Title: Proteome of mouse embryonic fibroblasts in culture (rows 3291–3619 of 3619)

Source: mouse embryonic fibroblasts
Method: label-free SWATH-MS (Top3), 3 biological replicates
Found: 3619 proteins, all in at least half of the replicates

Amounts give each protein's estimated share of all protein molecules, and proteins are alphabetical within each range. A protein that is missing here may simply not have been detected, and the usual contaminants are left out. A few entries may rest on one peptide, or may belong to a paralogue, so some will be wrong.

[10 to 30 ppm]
Acad10 [Q8K370]; Acp5 [Q05117]; Actr10 [Q9QZB7]; Akr1b7 [P21300]; Alkbh5 [Q3TSG4]; Arhgap27 [A2AB59]; Arhgef7 [Q9ES28]; Aurkb [O70126]; Babam2 [Q8K3W0]; Bcl2l1 [Q64373]; Bst1 [Q64277]; Ccdc50 [Q810U5]; Cd47 [Q61735]; Cgref1 [Q8R1U2]; Chchd1 [Q9CQA6]; Cmpk2 [Q3U5Q7]; Cnot10 [Q8BH15]; Cnot11 [Q9CWN7]; Col4a3 [Q9QZS0]; Coq5 [Q9CXI0]; Cox7a2l [Q61387]; Cpe [Q00493]; Crnkl1 [P63154]; Csad [Q9DBE0]; Cyp20a1 [Q8BKE6]; Cyp3a11 [Q64459]; Dag1 [Q62165]; Dctpp1 [Q9QY93]; Defa29 [P17533]; Degs2 [Q8R2F2].
Dennd4c [A6H8H2]; Dnajc2 [P54103]; Dph2 [Q9CR25]; Ear1 [P97426]; Echdc2 [Q3TLP5]; Eif4e2 [Q8BMB3]; Emc3 [Q99KI3]; Eral1 [Q9CZU4]; Esrp1 [Q3US41]; Fabp1 [P12710]; Fabp3 [P11404]; Fdxr [Q61578]; Fnbp1l [Q8K012]; Gbe1 [Q9D6Y9]; Gimd1 [E9PW74]; Gip [P48756]; Gne [Q91WG8]; Gpaa1 [Q9WTK3]; Gpatch8 [A2A6A1]; Gramd2b [Q6PEM6]; Gucy2c [Q3UWA6]; H2-D1 [P01899]; Hdhd2 [Q3UGR5]; Hsd17b7 [O88736]; Hsdl2 [Q2TPA8]; Htatip2 [Q9Z2G9]; Ifi27l2b [Q8VC49]; Ifit1 [Q64282]; Igkc [P01837]; IntS13 [Q8QZV7].
Itln1 [O88310]; Kdelr1 [Q99JH8]; Kdm5b [Q80Y84]; Kif26a [Q52KG5]; Lancl2 [Q9JJK2]; Lig3 [P97386]; Limk2 [O54785]; Lingo1 [Q9D1T0]; Max [P28574]; Mcee [Q9D1I5]; Mgat4a [Q812G0]; Mgat4c [Q9D306]; Minpp1 [Q9Z2L6]; Mipep [A6H611]; Mms19 [Q9D071]; Mospd2 [Q9CWP6]; Mrpl48 [Q8JZS9]; Mrps31 [Q61733]; Mta1 [Q8K4B0]; Mustn1 [Q99JI1]; Myo1b [P46735]; Naa30 [Q8CES0]; Nelfb [Q8C4Y3]; Nfkb2 [Q9WTK5]; Nhlrc3 [Q8CCH2]; Nmi [O35309]; Nt5c3a [Q9D020]; Nudt14 [Q9D142]; Nudt2 [P56380]; Nudt4 [Q8R2U6].
Numb [Q9QZS3]; Osbp [Q3B7Z2]; Parp9 [Q8CAS9]; Patj [Q63ZW7]; Pcp4 [P63054]; Pcyt1a [P49586]; Pex3 [Q9QXY9]; Phldb2 [Q8K1N2]; Pik3r1 [P26450]; Pip4k2c [Q91XU3]; Pisd [Q8BSF4]; Pithd1 [Q8BWR2]; Plpp2 [Q9DAX2]; Pno1 [Q9CPS7]; Poglut2 [Q9JHP7]; Polr2i [P60898]; Ppcs [Q8VDG5]; Ppie [Q9QZH3]; Ppt2 [O35448]; Pter [Q60866]; Pts [Q9R1Z7]; Rab27a [Q9ERI2]; Rbpms [Q9WVB0]; Rdh13 [Q8CEE7]; Scarb2 [O35114]; Sdcbp2 [Q99JZ0]; Selenom [Q8VHC3]; Selenot [P62342]; Serpina1d [Q00897]; Serpina1e [Q00898].
Sh3bgrl2 [Q8BG73]; Sin3a [Q60520]; Sirt2 [Q8VDQ8]; Slc25a45 [Q8CFJ7]; Slc4a7 [Q8BTY2]; Slc5a8 [Q8BYF6]; Smpdl3a [P70158]; Sra1 [Q80VJ2]; Srp19 [Q9D7A6]; Srxn1 [Q9D975]; St3gal6 [Q8VIB3]; Stat3 [P42227]; Supv3l1 [Q80YD1]; Susd2 [Q9DBX3]; Tex10 [Q3URQ0]; Tfip11 [Q9ERA6]; Timm17a [Q9Z0V8]; Timm17b [Q9Z0V7]; Timm29 [Q8BGX2]; Tm4sf20 [Q9CQY8]; Tmem41a [Q9D8U2]; Tmub1 [Q9JMG3]; Tns3 [Q5SSZ5]; Tox4 [Q8BU11]; Tppp3 [Q9CRB6]; Tprkb [Q8QZZ7]; Tprn [A2AI08]; Ubac2 [Q8R1K1]; Ube4a [E9Q735]; Ugt2b17 [P17717].
Vps36 [Q91XD6]; Vps51 [Q3UVL4]; Xab2 [Q9DCD2]; Ylpm1 [Q9R0I7]; Zdhhc13 [Q9CWU2]; Znf22 [Q9ERU3].

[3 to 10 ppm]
Aak1 [Q3UHJ0]; Abcb8 [Q9CXJ4]; Abhd6 [Q8R2Y0]; Adgrg7 [Q8BM96]; Aif1l [Q9EQX4]; Akt1 [P31750]; Aldh1a3 [Q9JHW9]; Apoa2 [P09813]; Apoc1 [P34928]; Arrb1 [Q8BWG8]; Atp6ap2 [Q9CYN9]; B3gnt3 [Q5JCS9]; Bri3bp [Q8BXV2]; Ca13 [Q9D6N1]; Cap2 [Q9CYT6]; Cck [P09240]; Ccl6 [P27784]; Cdkn1b [P46414]; Cds1 [P98191]; Chek1 [O35280]; Cideb [O70303]; Clca2 [Q8BG22]; Cldn15 [Q9Z0S5]; Clptm1l [Q8BXA5]; Clybl [Q8R4N0]; Cmc1 [Q9CPZ8]; Cmc2 [Q8K199]; Cog5 [Q8C0L8]; Cog6 [Q8R3I3]; Col2a1 [P28481].
Commd5 [Q8R395]; Cyp3a25 [O09158]; Cyp4v2 [Q9DBW0]; D2hgdh [Q8CIM3]; Dap [Q91XC8]; Defa5 [P28312]; Dhodh [O35435]; Dmac2l [Q9CRA7]; Dmbt1 [Q60997]; Dnah3 [Q8BW94]; Egfr [Q01279]; Enpp4 [Q8BTJ4]; Enpp5 [Q9EQG7]; Epb41 [P48193]; Eps15 [P42567]; Exoc5 [Q3TPX4]; F13a1 [Q8BH61]; Fahd2a [Q3TC72]; Fam20b [Q8VCS3]; Fam3b [Q9D309]; Fcsk [Q7TMC8]; Frk [Q922K9]; Fuca2 [Q99KR8]; Fuom [Q8R2K1]; Gal3st2 [Q6XQH0]; Galns [Q571E4]; Gatd1 [Q8BFQ8]; Gbp2 [Q9Z0E6]; Gca [Q8VC88]; Grb7 [Q03160].
Gstk1 [Q9DCM2]; Gstt1 [Q64471]; Gucy1b1 [O54865]; Hars2 [Q99KK9]; Hdhd5 [Q91WM2]; Isoc2b [Q9DCC7]; Jchain [P01592]; Kbtbd11 [Q8BNW9]; Ltbp4 [Q8K4G1]; Macf1 [Q9QXZ0]; Mal2 [Q8BI08]; Man2c1 [Q91W89]; Mbd2 [Q9Z2E1]; Mepce [Q8K3A9]; Mfap2 [P55002]; Mlycd [Q99J39]; Mon2 [Q80TL7]; Mrpl24 [Q9CQ06]; Mrpl34 [Q99N91]; Mrps25 [Q9D125]; Msmo1 [Q9CRA4]; mt-Co3 [P00416]; Mtco1 [P00397]; Mtnd5 [P03921]; Nav1 [Q8CH77]; Ndufaf3 [Q9JKL4]; Nmes1 [Q810Q5]; Nol4l [Q6DIB4]; Nrbp1 [Q99J45]; Nts [Q9D3P9].
Nup210 [Q9QY81]; Oasl1 [Q8VI94]; Oxsm [Q9D404]; Ig kappa chain V-II region 26-10 (P01631); Ig kappa chain V-IV region S107B (P01680); MLV-related proviral Env polyprotein (P10404); Pcsk1n [Q9QXV0]; Phf6 [Q9D4J7]; Plekha6 [Q7TQG1]; Pm20d1 [Q8C165]; Prim2 [P33610]; Rab17 [P35292]; Rabep2 [Q91WG2]; Rbbp5 [Q8BX09]; Rbmx [Q9WV02]; Riox2 [Q8CD15]; Rock1 [P70335]; Rp2 [Q9EPK2]; Rps6ka4 [Q9Z2B9]; Rtn4ip1 [Q924D0]; Safb2 [Q80YR5]; Sarg [Q8BI29]; Scamp1 [Q8K021]; Sec14l2 [Q99J08]; Sec61g [P60060]; Sel1l [Q9Z2G6]; Sepsecs [Q6P6M7]; Sh2d4a [Q9D7V1]; Sil1 [Q9EPK6]; Slc13a2 [Q9ES88].
Slc26a6 [Q8CIW6]; Slc35f2 [Q7TML3]; Slc39a7 [Q31125]; Srsf4 [Q8VE97]; Stambp [Q9CQ26]; Stard4 [Q99JV5]; Tbc1d13 [Q8R3D1]; Thap4 [Q6P3Z3]; Tle3 [Q08122]; Tmed3 [Q78IS1]; Tmem126a [Q9D8Y1]; Tmem86b [Q497J1]; Tmprss4 [Q8VCA5]; Tspan31 [Q9CQ88]; Utp20 [Q5XG71]; Zdbf2 [Q5SS00].

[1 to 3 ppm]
Abraxas2 [Q3TCJ1]; Agmat [A2AS89]; Apoh [Q01339]; Appl1 [Q8K3H0]; Araf [P04627]; Arhgap18 [Q8K0Q5]; Atp9a [O70228]; Dmd [P11531]; Fgfbp1 [O70514]; Gimap4 [Q99JY3]; H3c2 [P84228]; Hectd1 [Q69ZR2]; Kif13a [Q9EQW7]; Ly9 [Q01965]; Mfap4 [Q9D1H9]; Mug1 [P28665]; Pars2 [Q8CFI5]; Prkg2 [Q61410]; Ptprh [E9Q0N2]; Rac2 [Q05144]; S100g [P97816]; Sct [Q08535]; Sft2d2 [Q8VD57]; Slc25a35 [Q5SWT3].
Slc26a2 [Q62273]; Slc51a [Q8R000]; Slc67a1 [Q78KK3]; Slc7a8 [Q9QXW9]; Sphk2 [Q9JIA7]; Spink1 [P09036]; Sst [P60041]; Thap7 [Q8VCZ3]; Tmod1 [P49813]; Trappc4 [Q9ES56].

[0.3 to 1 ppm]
H2-Ab1 [P14483]; Lypd8 [Q9D7S0]; Nudt7 [Q99P30].